## CRACDL (CRACD-like protein), Homo sapiens

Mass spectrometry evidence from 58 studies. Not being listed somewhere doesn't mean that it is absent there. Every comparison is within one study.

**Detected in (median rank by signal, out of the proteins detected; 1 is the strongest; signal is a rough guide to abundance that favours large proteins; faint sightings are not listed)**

  CA1 region of hippocampus: #270 of 5300 (1 study)
  entorhinal cortex: #740 of 4800 (1 study)
  perirhinal cortex: #770 of 4900 (1 study)
  hippocampus: #740 of 4200 (3 studies, 410 to 1600)
  prefrontal cortex: #1000 of 5100 (2 studies, 970 to 1100)
  premotor cortex: #990 of 3700 (1 study)
  motor cortex: #930 of 3000 (1 study)
  hippocampal graft (Homo sapiens with Mus musculus): #1500 of 7600 (1 study)
  cerebral cortex: #1300 of 5500 (5 studies, 1100 to 3100)
  dorsolateral prefrontal cortex: #1000 of 2800 (1 study)
  white matter: #1700 of 6900 (1 study)
  dentate gyrus: #1600 of 4900 (1 study)
  honeycomb cyst airway: #1500 of 3500 (1 study)
  Hs 766T cells: #1400 of 2700 (1 study)
  nasal epithelium ALI culture: #1800 of 4300 (1 study)
  nasal epithelium ALI culture (Homo sapiens with Severe acute respiratory syndrome coronavirus 2): #2000 of 4300 (1 study)
  middle temporal gyrus: #1900 of 3200 (1 study)
  temporal cortex: #2300 of 4800 (2 studies, 2200 to 2400)
  frontal cortex: #2100 of 3900 (4 studies, 1600 to 2700)
  brain: #2400 of 4700 (3 studies, 1800 to 2500)
  sensorimotor cortex: #2000 of 3200 (1 study)
  temporal lobe: #2200 of 3800 (1 study)
  bronchoalveolar lavage fluid: #2700 of 4600 (1 study)
  esophagus: #2900 of 4700 (2 studies, 2300 to 3600)
  pancreatic neuroendocrine neoplasm: #3800 of 7000 (1 study)
  BT-20 cells: #4200 of 8100 (1 study)
  MDA-MB-468 cells: #4900 of 11000 (1 study)
  NCI-H660 cells: #4800 of 9500 (1 study)
  prostate cancer organoids: #4200 of 7100 (1 study)
  kidney tubulointerstitium: #4300 of 6800 (1 study)
  NCI-H1568 cells: #4400 of 7200 (1 study)
  LS180 cells: #5400 of 11000 (1 study)
  SW1990 cells: #4400 of 7000 (1 study)
  endothelial colony forming cells: #5000 of 8300 (1 study)
  colon organoids: #4800 of 6800 (1 study)
  MCF7 and T47D cells: #5000 of 7400 (1 study)
  iPSC-derived retinal pigment epithelium: #5300 of 7600 (1 study)
  MDA-MB-231 cells: #6000 of 9400 (1 study)

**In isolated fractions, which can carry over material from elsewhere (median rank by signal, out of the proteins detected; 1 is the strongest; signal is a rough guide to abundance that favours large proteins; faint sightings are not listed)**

  hippocampus, lysis buffer extract: #400 of 4300 (1 study)
  angular gyrus, sarkosyl-insoluble fraction: #840 of 7500 (1 study)
  retina, RIPA buffer extract: #660 of 4600 (1 study)
  hippocampus, RIPA buffer extract: #900 of 4200 (1 study)

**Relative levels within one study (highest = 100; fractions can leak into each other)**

  biliary tract cancer cell lines 100, pancreas cancer cell lines 43, ovary cancer cell lines 29, large intestine cancer cell lines 29, down to prostate cancer cell lines 6
  SK-BR-3 cells 100, MCF7 cells 90, HCC70 cells 84, HCC1937 cells 67, down to HCC1569 cells 34
  HCC1419 cells 100, CAL-51 cells 52, MCF7 cells 49, BT-20 cells 47, down to HCC38 cells 21
  HCC1937 cells 100, MDA-MB-468 cells 82, HCC1599 cells 52, BT-549 cells 46, down to HCC2157 cells 34

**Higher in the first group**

  human A431 epidermoid carcinoma cells | gefitinib (48 h) vs untreated, both with control siRNA | 1.4x (n=3)
  early-stage non-small cell lung cancer tumours | large cell neuroendocrine carcinoma vs adenocarcinoma | 1.6x (n=10)

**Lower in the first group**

  human Calu-3 cells | SARS-CoV-2 infection (24 h) vs mock | 1.6x (n=3)
  human Calu-3 lung adenocarcinoma cells | alpha variant SARS-CoV-2 (7 days) vs not infected | 1.3x (n=3)
  esophageal biopsies from humans | Barrett's esophagus vs normal esophagus | 3.8x (n=5)
  laser-microdissected epithelial cells from human fallopian tube lesions and high-grade serous carcinoma | STIL vs FOXJ1-negative epithelium | 1.8x (n=8)
  laser-microdissected epithelial cells from human fallopian tube lesions and high-grade serous carcinoma | invasive carcinoma vs FOXJ1-negative epithelium | 2.9x (n=6)
  human NGN3-inducible iPSC-derived neurons (NGN3m line) differentiated in culture | day 5 vs day 3 of doxycycline-induced NGN3 differentiation | quantified only in Day 3 (n=3)
  human MDA-MB-231 breast cancer cells | WEHI-092 (10 µM, 24 h) vs DMSO | 2.2x (n=5)
  human MDA-MB-231 breast cancer cells | WEHI-092 (24 h) vs DMSO | 2.2x (n=5)
  laser-microdissected grey matter of temporal cortex from human post-mortem brain | semantic dementia vs non-demented controls | 1.8x (n=22)

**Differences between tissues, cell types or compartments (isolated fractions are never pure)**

  cortical brain tissue of healthy adult humans | isolated cerebral vessels vs bulk cortical tissue | 5.8x lower (n=4)
  laser-microdissected epithelial cells from human fallopian tube lesions and high-grade serous carcinoma | FOXJ1-positive vs FOXJ1-negative epithelium | 2x higher (n=25)
  laser-microdissected formalin-fixed post-mortem human brain tissue | white matter vs cortex in control brain | 6.8x lower (n=3)

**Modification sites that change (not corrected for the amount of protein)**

  S113 phosphorylation (Q6NV74): human NCI-H358 lung cancer cells | MRTX1257 (24 h) vs DMSO | 1.7x higher (n=4)
  S113 phosphorylation (Q6NV74): human MCF7 breast cancer cells | long-term estrogen-deprived (LTED) vs parental, both serum-starved and unstimulated | 4.6x lower (n=3)
  S113 phosphorylation (Q6NV74): human MCF7 breast cancer cells | tamoxifen-resistant (TAMR) vs parental, both serum-starved and unstimulated | 11x lower (n=3)
  S113 phosphorylation (Q6NV74): human MIA PaCa-2 pancreatic cancer cells | MRTX1257 (24 h) vs DMSO | 1.4x higher (n=4)
  S113 phosphorylation (Q6NV74): human ML-1 cells | 10% serum (10 min) vs untreated | 1.8x lower (n=4)
  S185 phosphorylation (Q6NV74): human DLD-1 cells | 10% serum (10 min) vs untreated | 53x higher (n=4)
  S490 phosphorylation (Q6NV74): human NCI-H358 lung cancer cells | MRTX1257 (24 h) vs DMSO | 1.4x higher (n=4)
  S490 phosphorylation (Q6NV74): human SW837 colorectal cancer cells | MRTX1257 (72 h) vs DMSO | 1.6x higher (n=4)
  S529 phosphorylation (Q6NV74): human BT-474 cells | 10% serum (10 min) vs untreated | 61x lower (n=4)
  S609 phosphorylation (Q6NV74): human BT-474 cells | 10% serum (10 min) vs untreated | 1.9x lower (n=4)
  S609 phosphorylation (Q6NV74): human DLD-1 cells | 10% serum (10 min) vs untreated | 2x lower (n=4)
  S609 phosphorylation (Q6NV74): human HaCaT cells | 10% serum (10 min) vs untreated | 3.4x lower (n=4)
  S609 phosphorylation (Q6NV74): human ML-1 cells | 10% serum (10 min) vs untreated | 5.1x lower (n=4)
  S646 phosphorylation (Q6NV74): human NCI-H358 lung cancer cells | MRTX1257 (24 h) vs DMSO | 1.4x higher (n=4)
  S646 phosphorylation (Q6NV74): human OVCAR5 ovarian cancer cells | cisplatin for 24 h vs untreated, V5 control cells | 4.5x lower (n=4)
  S646 phosphorylation (Q6NV74): human OVCAR5 ovarian cancer cells | cisplatin for 24 h vs untreated, V5-CT45 cells | 5.7x lower (n=4)
  S692 phosphorylation (Q6NV74): human OVCAR5 ovarian cancer cells | cisplatin for 24 h vs untreated, V5 control cells | quantified only in V5 cisplatin 24h (n=4)
  S692 phosphorylation (Q6NV74): human OVCAR5 ovarian cancer cells | cisplatin for 24 h vs untreated, V5-CT45 cells | quantified only in CT45 cisplatin 24h (n=4)
  S808 phosphorylation (Q6NV74): human BT-474 cells | 10% serum (10 min) vs untreated | 12x lower (n=4)
  S808 phosphorylation (Q6NV74): human ML-1 cells | 10% serum (10 min) vs untreated | 7.5x higher (n=4)
  S881 phosphorylation (Q6NV74): human BT-474 cells | 10% serum (10 min) vs untreated | 2.4x lower (n=4)
  S881 phosphorylation (Q6NV74): human DLD-1 cells | 10% serum (10 min) vs untreated | 1.7x lower (n=4)
  S910 phosphorylation (Q6NV74): human BT-474 cells | 10% serum (10 min) vs untreated | 2.7x lower (n=4)
  S910 phosphorylation (Q6NV74): human DLD-1 cells | 10% serum (10 min) vs untreated | 1.8x lower (n=4)
  S910 phosphorylation (Q6NV74): human ML-1 cells | 10% serum (10 min) vs untreated | 1.9x lower (n=4)
  S92 phosphorylation (Q6NV74): human MCF7 breast cancer cells | long-term estrogen-deprived (LTED) vs parental, both serum-starved and unstimulated | 4.5x lower (n=3)
  S92 phosphorylation (Q6NV74): human ML-1 cells | 10% serum (10 min) vs untreated | 2x lower (n=4)
  S92 phosphorylation (Q6NV74): human OVCAR5 ovarian cancer cells | cisplatin for 24 h vs untreated, V5 control cells | 3.4x higher (n=4)
  S92 phosphorylation (Q6NV74): human OVCAR5 ovarian cancer cells | cisplatin for 24 h vs untreated, V5-CT45 cells | quantified only in CT45 cisplatin 24h (n=4)
  S937 phosphorylation (Q6NV74): human BT-474 cells | 10% serum (10 min) vs untreated | 2.9x lower (n=4)
  S942 phosphorylation (Q6NV74): human BT-474 cells | 10% serum (10 min) vs untreated | 3.7x lower (n=4)
  S95 phosphorylation (Q6NV74): human OVCAR5 ovarian cancer cells | cisplatin for 24 h vs untreated, V5 control cells | 3.5x higher (n=4)
  S95 phosphorylation (Q6NV74): human OVCAR5 ovarian cancer cells | cisplatin for 24 h vs untreated, V5-CT45 cells | quantified only in CT45 cisplatin 24h (n=4)
  S951 phosphorylation (Q6NV74): human BT-474 cells | 10% serum (10 min) vs untreated | 4.7x lower (n=4)
  S951 phosphorylation (Q6NV74): human ML-1 cells | 10% serum (10 min) vs untreated | 2x higher (n=4)
  T720 phosphorylation (Q6NV74): human BT-474 cells | 10% serum (10 min) vs untreated | 7.5x lower (n=4)
  T772 phosphorylation (Q6NV74): human BT-474 cells | 10% serum (10 min) vs untreated | 42x lower (n=4)
  T837 phosphorylation (Q6NV74): human BT-474 cells | 10% serum (10 min) vs untreated | 1.5x lower (n=4)
  T837 phosphorylation (Q6NV74): human ML-1 cells | 10% serum (10 min) vs untreated | 1.9x higher (n=4)